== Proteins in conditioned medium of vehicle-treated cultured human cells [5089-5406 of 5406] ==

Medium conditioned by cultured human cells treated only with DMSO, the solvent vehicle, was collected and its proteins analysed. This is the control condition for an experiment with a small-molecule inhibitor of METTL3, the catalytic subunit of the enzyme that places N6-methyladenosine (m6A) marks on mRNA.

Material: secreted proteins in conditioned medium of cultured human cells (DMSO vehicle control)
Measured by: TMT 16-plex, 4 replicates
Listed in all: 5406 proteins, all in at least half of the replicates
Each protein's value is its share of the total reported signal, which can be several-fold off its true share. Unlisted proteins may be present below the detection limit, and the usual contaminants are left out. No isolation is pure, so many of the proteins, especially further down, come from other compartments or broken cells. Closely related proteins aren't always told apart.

5089. NGRN, Neugrin | 1.8 ppm
5090. URGCP, Up-regulator of cell proliferation | 1.8 ppm
5091. DHX35, Probable ATP-dependent RNA helicase DHX35 | 1.8 ppm
5092. SURF1, Surfeit locus protein 1 | 1.8 ppm
5093. FAM114A2, Protein FAM114A2 | 1.8 ppm
5094. AGPAT4, 1-acyl-sn-glycerol-3-phosphate acyltransferase delta | 1.8 ppm
5095. MRM3, rRNA methyltransferase 3, mitochondrial | 1.8 ppm
5096. WAC, WW domain-containing adapter protein with coiled-coil | 1.8 ppm
5097. FOXRED2, FAD-dependent oxidoreductase domain-containing protein 2 | 1.8 ppm
5098. FAM120C, Constitutive coactivator of PPAR-gamma-like protein 2 | 1.8 ppm
5099. DCAKD, Dephospho-CoA kinase domain-containing protein | 1.8 ppm
5100. FADS1, Acyl-CoA (8-3)-desaturase | 1.8 ppm
5101. TMEM50A, Transmembrane protein 50A | 1.8 ppm
5102. OPA3, Optic atrophy 3 protein | 1.8 ppm
5103. SUGP1, SURP and G-patch domain-containing protein 1 | 1.8 ppm
5104. PCF11, Pre-mRNA cleavage complex 2 protein Pcf11 | 1.7 ppm
5105. PEX13, Peroxisomal membrane protein PEX13 | 1.7 ppm
5106. ZMIZ1, Zinc finger MIZ domain-containing protein 1 | 1.7 ppm
5107. RECQL5, ATP-dependent DNA helicase Q5 | 1.7 ppm
5108. DDB2, DNA damage-binding protein 2 | 1.7 ppm
5109. FADS2, Acyl-CoA 6-desaturase | 1.7 ppm
5110. SPATS2L, SPATS2-like protein | 1.7 ppm
5111. CAAP1, Caspase activity and apoptosis inhibitor 1 | 1.7 ppm
5112. KIF20B, Kinesin-like protein KIF20B | 1.7 ppm
5113. ATPAF2, ATP synthase mitochondrial F1 complex assembly factor 2 | 1.7 ppm
5114. OXSM, 3-oxoacyl-[acyl-carrier-protein] synthase, mitochondrial | 1.7 ppm
5115. MIS12, Protein MIS12 homolog | 1.7 ppm
5116. CHST10, Carbohydrate sulfotransferase 10 | 1.7 ppm
5117. DECR2, Peroxisomal 2,4-dienoyl-CoA reductase [(3E)-enoyl-CoA-producing] | 1.7 ppm
5118. ZNF148, Zinc finger protein 148 | 1.7 ppm
5119. ATPAF1, ATP synthase mitochondrial F1 complex assembly factor 1 | 1.7 ppm
5120. PHAX, Phosphorylated adapter RNA export protein | 1.7 ppm
5121. ITGB2, Integrin beta-2 | 1.7 ppm
5122. DUSP12, Dual specificity protein phosphatase 12 | 1.7 ppm
5123. HERC5, E3 ISG15--protein ligase HERC5 | 1.6 ppm
5124. GPRC5C, G-protein coupled receptor family C group 5 member C | 1.6 ppm
5125. UTP25, U3 small nucleolar RNA-associated protein 25 homolog | 1.6 ppm
5126. NSA2, Ribosome biogenesis protein NSA2 homolog | 1.6 ppm
5127. MYD88, Myeloid differentiation primary response protein MyD88 | 1.6 ppm
5128. IFT81, Intraflagellar transport protein 81 homolog | 1.6 ppm
5129. KIF16B, Kinesin-like protein KIF16B | 1.6 ppm
5130. RINT1, RAD50-interacting protein 1 | 1.6 ppm
5131. CDC42EP2, Cdc42 effector protein 2 | 1.6 ppm
5132. SMG6, Telomerase-binding protein EST1A | 1.6 ppm
5133. PDF, Peptide deformylase, mitochondrial | 1.6 ppm
5134. PSEN2, Presenilin-2 | 1.6 ppm
5135. SEC22A, Vesicle-trafficking protein SEC22a | 1.6 ppm
5136. RBMS1, RNA-binding motif, single-stranded-interacting protein 1 | 1.6 ppm
5137. NOPCHAP1, NOP protein chaperone 1 | 1.6 ppm
5138. SVIP, Small VCP/p97-interacting protein | 1.6 ppm
5139. MXRA7, Matrix-remodeling-associated protein 7 | 1.6 ppm
5140. PTDSS2, Phosphatidylserine synthase 2 | 1.6 ppm
5141. NHEJ1, Non-homologous end-joining factor 1 | 1.6 ppm
5142. SGCB, Beta-sarcoglycan | 1.6 ppm
5143. BRI3BP, BRI3-binding protein | 1.6 ppm
5144. TRMT2A, tRNA (uracil-5-)-methyltransferase homolog A | 1.6 ppm
5145. PRPF39, Pre-mRNA-processing factor 39 | 1.6 ppm
5146. SNF8, Vacuolar-sorting protein SNF8 | 1.6 ppm
5147. GNPTAB, N-acetylglucosamine-1-phosphotransferase subunits alpha/beta | 1.6 ppm
5148. ZHX2, Zinc fingers and homeoboxes protein 2 | 1.6 ppm
5149. PYROXD2, Pyridine nucleotide-disulfide oxidoreductase domain-containing protein 2 | 1.6 ppm
5150. ZCRB1, Zinc finger CCHC-type and RNA-binding motif-containing protein 1 | 1.6 ppm
5151. DOCK5, Dedicator of cytokinesis protein 5 | 1.6 ppm
5152. TMEM50B, Transmembrane protein 50B | 1.6 ppm
5153. WIPI1, WD repeat domain phosphoinositide-interacting protein 1 | 1.5 ppm
5154. FAM76B, Protein FAM76B | 1.5 ppm
5155. TNFAIP8, Tumor necrosis factor alpha-induced protein 8 | 1.5 ppm
5156. BAD, Bcl2-associated agonist of cell death | 1.5 ppm
5157. MIB1, E3 ubiquitin-protein ligase MIB1 | 1.5 ppm
5158. CTDSP1, Carboxy-terminal domain RNA polymerase II polypeptide A small phosphatase 1 | 1.5 ppm, seen in 3 of 4
5159. GRAMD1A, Protein Aster-A | 1.5 ppm
5160. MED14, Mediator of RNA polymerase II transcription subunit 14 | 1.5 ppm
5161. CHD8, Chromodomain-helicase-DNA-binding protein 8 | 1.5 ppm
5162. IGF1R, Insulin-like growth factor 1 receptor | 1.5 ppm
5163. GPATCH1, G patch domain-containing protein 1 | 1.5 ppm
5164. MOSPD1, Motile sperm domain-containing protein 1 | 1.5 ppm
5165. PI4K2B, Phosphatidylinositol 4-kinase type 2-beta | 1.5 ppm
5166. TUBGCP2, Gamma-tubulin complex component 2 | 1.5 ppm
5167. SLIT2, Slit homolog 2 protein | 1.5 ppm
5168. PEX1, Peroxisomal ATPase PEX1 | 1.5 ppm
5169. CDCA2, Cell division cycle-associated protein 2 | 1.5 ppm
5170. TRIP12, E3 ubiquitin-protein ligase TRIP12 | 1.5 ppm
5171. DNAJC30, DnaJ homolog subfamily C member 30, mitochondrial | 1.5 ppm
5172. IQSEC2, IQ motif and SEC7 domain-containing protein 2 | 1.5 ppm
5173. CAMSAP1, Calmodulin-regulated spectrin-associated protein 1 | 1.5 ppm
5174. PLAAT3, Phospholipase A and acyltransferase 3 | 1.5 ppm
5175. HAUS3, HAUS augmin-like complex subunit 3 | 1.5 ppm
5176. NDEL1, Nuclear distribution protein nudE-like 1 | 1.5 ppm
5177. SHPK, Sedoheptulokinase | 1.5 ppm
5178. KLHL26, Kelch-like protein 26 | 1.5 ppm
5179. CORO2A, Coronin-2A | 1.5 ppm
5180. RNF5, E3 ubiquitin-protein ligase RNF5 | 1.4 ppm
5181. GAS2L1, GAS2-like protein 1 | 1.4 ppm
5182. ARPIN, Arpin | 1.4 ppm
5183. TRMT1L, tRNA (guanine(27)-N(2))-dimethyltransferase | 1.4 ppm
5184. TYSND1, Peroxisomal leader peptide-processing protease | 1.4 ppm
5185. KNOP1, Lysine-rich nucleolar protein 1 | 1.4 ppm
5186. ATG16L1, Autophagy-related protein 16-1 | 1.4 ppm
5187. SRR, Serine racemase | 1.4 ppm
5188. YIPF5, Protein YIPF5 | 1.4 ppm
5189. CACTIN, Splicing factor Cactin | 1.4 ppm
5190. TIMM23, Mitochondrial import inner membrane translocase subunit Tim23 | 1.4 ppm
5191. EZH2, Histone-lysine N-methyltransferase EZH2 | 1.4 ppm
5192. CACHD1, VWFA and cache domain-containing protein 1 | 1.4 ppm
5193. PISD, Phosphatidylserine decarboxylase proenzyme, mitochondrial | 1.4 ppm
5194. S100P, Protein S100-P | 1.4 ppm
5195. SIPA1L1, Signal-induced proliferation-associated 1-like protein 1 | 1.4 ppm
5196. NR2F2, COUP transcription factor 2 | 1.4 ppm
5197. DCP2, m7GpppN-mRNA hydrolase | 1.4 ppm, seen in 3 of 4
5198. RFC1, Replication factor C subunit 1 | 1.4 ppm
5199. ABHD17B, Alpha/beta hydrolase domain-containing protein 17B | 1.4 ppm
5200. JUNB, Transcription factor JunB | 1.4 ppm
5201. MALSU1, Mitochondrial assembly of ribosomal large subunit protein 1 | 1.4 ppm
5202. GTF2H3, General transcription factor IIH subunit 3 | 1.4 ppm
5203. SYAP1, Synapse-associated protein 1 | 1.4 ppm
5204. WASHC4, WASH complex subunit 4 | 1.4 ppm
5205. QSER1, Glutamine and serine-rich protein 1 | 1.4 ppm
5206. MTFMT, Methionyl-tRNA formyltransferase, mitochondrial | 1.3 ppm
5207. TMEM160, Transmembrane protein 160 | 1.3 ppm
5208. MSL3, MSL complex subunit 3 | 1.3 ppm
5209. LPIN2, Phosphatidate phosphatase LPIN2 | 1.3 ppm
5210. DNAJB4, DnaJ homolog subfamily B member 4 | 1.3 ppm
5211. PNPLA8, Calcium-independent phospholipase A2-gamma | 1.3 ppm
5212. DHX34, Probable ATP-dependent RNA helicase DHX34 | 1.3 ppm
5213. NISCH, Nischarin | 1.3 ppm
5214. RB1CC1, RB1-inducible coiled-coil protein 1 | 1.3 ppm
5215. STX11, Syntaxin-11 | 1.3 ppm
5216. RBM19, Probable RNA-binding protein 19 | 1.3 ppm
5217. ZFYVE1, Zinc finger FYVE domain-containing protein 1 | 1.3 ppm
5218. BNIP2, BCL2/adenovirus E1B 19 kDa protein-interacting protein 2 | 1.3 ppm
5219. CENPB, Major centromere autoantigen B | 1.3 ppm
5220. POLRMT, DNA-directed RNA polymerase, mitochondrial | 1.3 ppm
5221. RXRB, Retinoic acid receptor RXR-beta | 1.3 ppm
5222. COG7, Conserved oligomeric Golgi complex subunit 7 | 1.3 ppm
5223. METTL15, 12S rRNA N(4)-cytidine methyltransferase METTL15 | 1.3 ppm
5224. SLC43A1, Large neutral amino acids transporter small subunit 3 | 1.3 ppm
5225. SRFBP1, Serum response factor-binding protein 1 | 1.3 ppm
5226. RAB11FIP2, Rab11 family-interacting protein 2 | 1.3 ppm
5227. RFFL, E3 ubiquitin-protein ligase rififylin | 1.3 ppm
5228. INTS6, Integrator complex subunit 6 | 1.3 ppm
5229. TRIM27, Zinc finger protein RFP | 1.3 ppm
5230. NAT1, Arylamine N-acetyltransferase 1 | 1.3 ppm, seen in 3 of 4
5231. AASDHPPT, L-aminoadipate-semialdehyde dehydrogenase-phosphopantetheinyl transferase | 1.3 ppm
5232. TSEN2, tRNA-splicing endonuclease subunit Sen2 | 1.3 ppm
5233. KCTD2, BTB/POZ domain-containing protein KCTD2 | 1.3 ppm
5234. ZNF24, Zinc finger protein 24 | 1.3 ppm
5235. MTMR6, Phosphatidylinositol-3,5-bisphosphate 3-phosphatase MTMR6 | 1.3 ppm
5236. STK11IP, Serine/threonine-protein kinase 11-interacting protein | 1.3 ppm
5237. DDX43, Probable ATP-dependent RNA helicase DDX43 | 1.2 ppm
5238. MED12, Mediator of RNA polymerase II transcription subunit 12 | 1.2 ppm
5239. DNAJC14, DnaJ homolog subfamily C member 14 | 1.2 ppm
5240. KDM3A, Lysine-specific demethylase 3A | 1.2 ppm
5241. LONP2, Lon protease homolog 2, peroxisomal | 1.2 ppm
5242. NKTR, NK-tumor recognition protein | 1.2 ppm
5243. ASB1, Ankyrin repeat and SOCS box protein 1 | 1.2 ppm
5244. ACTR6, Actin-related protein 6 | 1.2 ppm
5245. CYP2S1, Cytochrome P450 2S1 | 1.2 ppm, seen in 3 of 4
5246. DHRS4, Dehydrogenase/reductase SDR family member 4 | 1.2 ppm
5247. ARL2BP, ADP-ribosylation factor-like protein 2-binding protein | 1.2 ppm
5248. CRBN, Protein cereblon | 1.2 ppm
5249. TRAF7, E3 ubiquitin-protein ligase TRAF7 | 1.2 ppm
5250. COX11, Cytochrome c oxidase assembly protein COX11, mitochondrial | 1.2 ppm
5251. NVL, Nuclear valosin-containing protein-like | 1.2 ppm
5252. EXOG, Nuclease EXOG, mitochondrial | 1.2 ppm
5253. PPP1R12C, Protein phosphatase 1 regulatory subunit 12C | 1.2 ppm
5254. TRADD, Tumor necrosis factor receptor type 1-associated DEATH domain protein | 1.2 ppm
5255. TMEM65, Transmembrane protein 65 | 1.2 ppm
5256. TRIM4, E3 ubiquitin-protein ligase TRIM4 | 1.1 ppm
5257. MUL1, Mitochondrial ubiquitin ligase activator of NFKB 1 | 1.1 ppm
5258. PIBF1, Progesterone-induced-blocking factor 1 | 1.1 ppm
5259. CCDC9, Coiled-coil domain-containing protein 9 | 1.1 ppm
5260. DNAJC25, DnaJ homolog subfamily C member 25 | 1.1 ppm
5261. ZFP91, E3 ubiquitin-protein ligase ZFP91 | 1.1 ppm
5262. SLU7, Pre-mRNA-splicing factor SLU7 | 1.1 ppm
5263. SIPA1, Signal-induced proliferation-associated protein 1 | 1.1 ppm
5264. AURKB, Aurora kinase B | 1.1 ppm
5265. PSMF1, Proteasome inhibitor PI31 subunit | 1.1 ppm
5266. SPATA20, Spermatogenesis-associated protein 20 | 1.1 ppm
5267. LZTS2, Leucine zipper putative tumor suppressor 2 | 1.1 ppm
5268. TOMM40L, Mitochondrial import receptor subunit TOM40B | 1.1 ppm
5269. MED30, Mediator of RNA polymerase II transcription subunit 30 | 1.1 ppm
5270. SGO1, Shugoshin 1 | 1.1 ppm
5271. GPAT4, Glycerol-3-phosphate acyltransferase 4 | 1.1 ppm
5272. MYO19, Unconventional myosin-XIX | 1.1 ppm
5273. SNX13, Sorting nexin-13 | 1.1 ppm
5274. TUFT1, Tuftelin | 1.1 ppm
5275. RNF123, E3 ubiquitin-protein ligase RNF123 | 1 ppm, seen in 3 of 4
5276. CEP135, Centrosomal protein of 135 kDa | 1 ppm, seen in 3 of 4
5277. TAOK2, Serine/threonine-protein kinase TAO2 | 1 ppm
5278. ARAF, Serine/threonine-protein kinase A-Raf | 1 ppm
5279. CD22, B-cell receptor CD22 | 1 ppm
5280. OGFOD1, Prolyl 3-hydroxylase OGFOD1 | 1 ppm
5281. STK26, Serine/threonine-protein kinase 26 | 1 ppm
5282. IRF9, Interferon regulatory factor 9 | 1 ppm, seen in 3 of 4
5283. SHANK2, SH3 and multiple ankyrin repeat domains protein 2 | 1 ppm
5284. CSRP2, Cysteine and glycine-rich protein 2 | 1 ppm
5285. KIAA1191, Putative monooxygenase p33MONOX | 1 ppm, seen in 3 of 4
5286. C18orf32, UPF0729 protein C18orf32 | 1 ppm, seen in 3 of 4
5287. XRCC1, DNA repair protein XRCC1 | 1 ppm
5288. CHRAC1, Chromatin accessibility complex protein 1 | 1 ppm
5289. ZFYVE27, Protrudin | 1 ppm
5290. TRMU, Mitochondrial tRNA-specific 2-thiouridylase 1 | 0.99 ppm
5291. APC, Adenomatous polyposis coli protein | 0.99 ppm
5292. NSL1, Kinetochore-associated protein NSL1 homolog | 0.99 ppm
5293. POM121C, Nuclear envelope pore membrane protein POM 121C | 0.99 ppm
5294. GPAM, Glycerol-3-phosphate acyltransferase 1, mitochondrial | 0.99 ppm
5295. POLD4, DNA polymerase delta subunit 4 | 0.98 ppm
5296. ACOT4, Peroxisomal succinyl-coenzyme A thioesterase | 0.97 ppm
5297. TMEM41A, Transmembrane protein 41A | 0.96 ppm
5298. ZNF451, E3 SUMO-protein ligase ZNF451 | 0.96 ppm
5299. SLC9A7, Sodium/hydrogen exchanger 7 | 0.95 ppm
5300. SNX14, Sorting nexin-14 | 0.95 ppm
5301. FLVCR1, Choline/ethanolamine transporter FLVCR1 | 0.95 ppm
5302. MOCS1, Molybdenum cofactor biosynthesis protein 1 | 0.94 ppm
5303. UBR2, E3 ubiquitin-protein ligase UBR2 | 0.94 ppm, seen in 3 of 4
5304. ARHGEF40, Rho guanine nucleotide exchange factor 40 | 0.94 ppm
5305. CTDP1, RNA polymerase II subunit A C-terminal domain phosphatase | 0.94 ppm
5306. MYO5C, Unconventional myosin-Vc | 0.93 ppm
5307. DOCK10, Dedicator of cytokinesis protein 10 | 0.92 ppm
5308. SRBD1, S1 RNA-binding domain-containing protein 1 | 0.92 ppm
5309. HACD2, Very-long-chain (3R)-3-hydroxyacyl-CoA dehydratase 2 | 0.92 ppm
5310. NSUN6, tRNA (cytosine(72)-C(5))-methyltransferase NSUN6 | 0.91 ppm
5311. TMEM185B, Transmembrane protein 185B | 0.91 ppm
5312. TFIP11, Tuftelin-interacting protein 11 | 0.91 ppm
5313. MRM1, rRNA methyltransferase 1, mitochondrial | 0.9 ppm
5314. PIGX, GPI alpha-1,4-mannosyltransferase I, stabilizing subunit | 0.9 ppm, seen in 3 of 4
5315. CBX8, Chromobox protein homolog 8 | 0.89 ppm
5316. RBM33, RNA-binding protein 33 | 0.89 ppm
5317. OSBPL2, Oxysterol-binding protein-related protein 2 | 0.89 ppm
5318. RAB20, Ras-related protein Rab-20 | 0.89 ppm
5319. TAF1, Transcription initiation factor TFIID subunit 1 | 0.87 ppm
5320. MRPL41, Large ribosomal subunit protein mL41 | 0.87 ppm
5321. SLC5A6, Sodium-dependent multivitamin transporter | 0.87 ppm
5322. CYP2U1, Cytochrome P450 2U1 | 0.87 ppm
5323. PUDP, Pseudouridine-5'-phosphatase | 0.86 ppm
5324. RNF10, E3 ubiquitin-protein ligase RNF10 | 0.86 ppm
5325. ORAI2, Protein orai-2 | 0.85 ppm, seen in 3 of 4
5326. GPC6, Glypican-6 | 0.85 ppm
5327. DCTN5, Dynactin subunit 5 | 0.84 ppm, seen in 3 of 4
5328. NAGPA, N-acetylglucosamine-1-phosphodiester alpha-N-acetylglucosaminidase | 0.83 ppm, seen in 3 of 4
5329. MRPS24, Small ribosomal subunit protein uS3m | 0.83 ppm
5330. ACAD11, Acyl-CoA dehydrogenase family member 11 | 0.83 ppm
5331. YTHDC2, 3'-5' RNA helicase YTHDC2 | 0.81 ppm, seen in 3 of 4
5332. SPRED2, Sprouty-related, EVH1 domain-containing protein 2 | 0.81 ppm
5333. MRPL42, Large ribosomal subunit protein mL42 | 0.8 ppm, seen in 3 of 4
5334. CHML, Rab proteins geranylgeranyltransferase component A 2 | 0.8 ppm, seen in 3 of 4
5335. SLC4A11, Solute carrier family 4 member 11 | 0.8 ppm
5336. DVL2, Segment polarity protein dishevelled homolog DVL-2 | 0.79 ppm
5337. MTHFS, 5-formyltetrahydrofolate cyclo-ligase | 0.78 ppm, seen in 3 of 4
5338. TEPSIN, AP-4 complex accessory subunit Tepsin | 0.78 ppm, seen in 3 of 4
5339. NRBF2, Nuclear receptor-binding factor 2 | 0.78 ppm
5340. NCOR1, Nuclear receptor corepressor 1 | 0.78 ppm
5341. CGRRF1, Cell growth regulator with RING finger domain protein 1 | 0.77 ppm
5342. TAF5, Transcription initiation factor TFIID subunit 5 | 0.77 ppm
5343. ATM, Serine-protein kinase ATM | 0.77 ppm
5344. TEX10, Testis-expressed protein 10 | 0.77 ppm
5345. AP1AR, AP-1 complex-associated regulatory protein | 0.76 ppm, seen in 3 of 4
5346. DCAF13, DDB1- and CUL4-associated factor 13 | 0.75 ppm
5347. AMFR, E3 ubiquitin-protein ligase AMFR | 0.74 ppm
5348. PPP1R21, Protein phosphatase 1 regulatory subunit 21 | 0.73 ppm, seen in 3 of 4
5349. KIF3B, Kinesin-like protein KIF3B | 0.72 ppm
5350. VPS39, Vam6/Vps39-like protein | 0.71 ppm
5351. COA1, Cytochrome c oxidase assembly factor 1 homolog | 0.7 ppm
5352. RALBP1, RalA-binding protein 1 | 0.7 ppm
5353. CARMIL1, F-actin-uncapping protein LRRC16A | 0.69 ppm, seen in 3 of 4
5354. ASCC2, Activating signal cointegrator 1 complex subunit 2 | 0.69 ppm
5355. TBCEL, Tubulin-specific chaperone cofactor E-like protein | 0.68 ppm
5356. MYO5A, Unconventional myosin-Va | 0.68 ppm, seen in 3 of 4
5357. KCTD21, BTB/POZ domain-containing protein KCTD21 | 0.67 ppm, seen in 3 of 4
5358. RPS6KA5, Ribosomal protein S6 kinase alpha-5 | 0.67 ppm, seen in 3 of 4
5359. VRK2, Serine/threonine-protein kinase VRK2 | 0.66 ppm, seen in 3 of 4
5360. VPS72, Vacuolar protein sorting-associated protein 72 homolog | 0.64 ppm, seen in 3 of 4
5361. COIL, Coilin | 0.64 ppm, seen in 3 of 4
5362. ARHGAP23, Rho GTPase-activating protein 23 | 0.63 ppm, seen in 3 of 4
5363. AREL1, Apoptosis-resistant E3 ubiquitin protein ligase 1 | 0.63 ppm, seen in 3 of 4
5364. SFT2D3, Vesicle transport protein SFT2C | 0.62 ppm, seen in 3 of 4
5365. SLC30A6, Zinc transporter 6 | 0.61 ppm, seen in 3 of 4
5366. ANKZF1, tRNA endonuclease ANKZF1 | 0.6 ppm
5367. SACS, Sacsin | 0.6 ppm
5368. FKBP15, FK506-binding protein 15 | 0.59 ppm, seen in 3 of 4
5369. PDE10A, cAMP and cAMP-inhibited cGMP 3',5'-cyclic phosphodiesterase 10A | 0.58 ppm, seen in 3 of 4
5370. C18orf21, UPF0711 protein C18orf21 | 0.56 ppm, seen in 3 of 4
5371. CHAF1A, Chromatin assembly factor 1 subunit A | 0.55 ppm, seen in 3 of 4
5372. PIP5K1C, Phosphatidylinositol 4-phosphate 5-kinase type-1 gamma | 0.53 ppm, seen in 3 of 4
5373. TLE3, Transducin-like enhancer protein 3 | 0.53 ppm, seen in 3 of 4
5374. DHX40, Probable ATP-dependent RNA helicase DHX40 | 0.53 ppm, seen in 3 of 4
5375. CLCN6, H(+)/Cl(-) exchange transporter 6 | 0.53 ppm
5376. C2CD2L, Phospholipid transfer protein C2CD2L | 0.53 ppm, seen in 3 of 4
5377. TAPT1, Transmembrane anterior posterior transformation protein 1 homolog | 0.51 ppm, seen in 3 of 4
5378. NAA38, N-alpha-acetyltransferase 38, NatC auxiliary subunit | 0.5 ppm, seen in 3 of 4
5379. ABL2, Tyrosine-protein kinase ABL2 | 0.5 ppm, seen in 3 of 4
5380. FBXO28, F-box only protein 28 | 0.5 ppm, seen in 3 of 4
5381. TMEM259, Membralin | 0.49 ppm
5382. GFUS, GDP-L-fucose synthase | 0.48 ppm, seen in 3 of 4
5383. TANC1, Protein TANC1 | 0.47 ppm, seen in 3 of 4
5384. PITPNM3, Membrane-associated phosphatidylinositol transfer protein 3 | 0.45 ppm, seen in 3 of 4
5385. DCUN1D3, DCN1-like protein 3 | 0.45 ppm, seen in 2 of 4
5386. PEX26, Peroxisome assembly protein 26 | 0.43 ppm, seen in 2 of 4
5387. GTF3C1, General transcription factor 3C polypeptide 1 | 0.42 ppm, seen in 2 of 4
5388. KIF21A, Kinesin-like protein KIF21A | 0.42 ppm, seen in 3 of 4
5389. FBXO38, F-box only protein 38 | 0.33 ppm, seen in 2 of 4
5390. MTG1, Mitochondrial ribosome-associated GTPase 1 | 0.33 ppm, seen in 2 of 4
5391. FDFT1, Squalene synthase | 0.31 ppm, seen in 2 of 4
5392. COA5, Cytochrome c oxidase assembly factor 5 | 0.31 ppm, seen in 2 of 4
5393. NIPA2, Magnesium transporter NIPA2 | 0.3 ppm, seen in 2 of 4
5394. GDAP2, Ganglioside-induced differentiation-associated protein 2 | 0.3 ppm, seen in 2 of 4
5395. RND3, Rho-related GTP-binding protein RhoE | 0.28 ppm, seen in 2 of 4
5396. SCD, Stearoyl-CoA desaturase | 0.28 ppm, seen in 2 of 4
5397. ZNF318, Zinc finger protein 318 | 0.28 ppm, seen in 2 of 4
5398. GTPBP1, GTP-binding protein 1 | 0.27 ppm, seen in 2 of 4
5399. BMPR1A, Bone morphogenetic protein receptor type-1A | 0.26 ppm, seen in 2 of 4
5400. TRIP4, Activating signal cointegrator 1 | 0.25 ppm, seen in 2 of 4
5401. NCAPG2, Condensin-2 complex subunit G2 | 0.23 ppm, seen in 2 of 4
5402. USP28, Ubiquitin carboxyl-terminal hydrolase 28 | 0.22 ppm, seen in 2 of 4
5403. SQLE, Squalene monooxygenase | 0.18 ppm, seen in 2 of 4
5404. CHD9, Chromodomain-helicase-DNA-binding protein 9 | 0.17 ppm, seen in 2 of 4
5405. NOC3L, Nucleolar complex protein 3 homolog | 0.16 ppm, seen in 2 of 4
5406. TMEM223, Transmembrane protein 223 | 0.15 ppm, seen in 2 of 4